sgk-1 (Serine/threonine-protein kinase sgk-1), Caenorhabditis elegans [Q2PJ68]

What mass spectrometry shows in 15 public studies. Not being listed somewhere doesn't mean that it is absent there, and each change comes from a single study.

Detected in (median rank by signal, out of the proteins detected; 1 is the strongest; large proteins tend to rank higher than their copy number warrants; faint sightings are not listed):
- intestine	no. 880 of 2100 (1 study)
- L4 larva	no. 2100 of 6000 (1 study)
- young adult	no. 2000 of 5200 (2 studies, 1300 to 2700)
- whole animal	no. 2800 of 6000 (1 study)
- whole organism	no. 2600 of 4500 (3 studies, 2400 to 2800)
- whole body	no. 3200 of 5200 (6 studies, 1700 to 3800)

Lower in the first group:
- whole adult C. elegans worms; day 5 vs day 1 of adulthood, wild type: 1.9× (n=4)

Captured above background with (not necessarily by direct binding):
- streptavidin pull-downs from L4-stage Caenorhabditis elegans worms grown on OP50 with biotin at 25 C; MSTR-1::TurboID pull-down vs wild-type N2 (no TurboID): quantified only in MSTR-1 TurboID (n=3)
- streptavidin pull-downs from Caenorhabditis elegans worms; UFD-3 TurboID pull-down vs no TurboID control: 8.1× (n=3)
- streptavidin pull-downs from young adult Caenorhabditis elegans with transgenes expressed in body wall muscle; UNC-45-miniTurbo proximity labelling vs UNC-45-FLAG negative control: quantified only in UNC-45 miniTurbo (n=5)
- streptavidin pull-downs from young adult Caenorhabditis elegans with transgenes expressed in body wall muscle; UNC-45-miniTurbo proximity labelling vs muscle cytosolic TurboID: quantified only in UNC-45 miniTurbo (n=5)

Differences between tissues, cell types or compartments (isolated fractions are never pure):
- Caenorhabditis elegans; gonad vs intestine, single-worm tissue: quantified only in intestine, 1 worm (n=6)